# NudE neurodevelopment protein 1 (NDE1), Sus scrofa [A0A287AZB1]

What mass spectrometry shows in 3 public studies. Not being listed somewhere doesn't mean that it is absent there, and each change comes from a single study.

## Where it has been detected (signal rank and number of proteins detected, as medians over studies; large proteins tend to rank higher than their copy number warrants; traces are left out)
• pancreatic ductal organoids — #2800 of 8300 (1 study)
• anterior pituitary cells — #2600 of 6400 (1 study)
• cerebral cortex — #2800 of 4600 (1 study)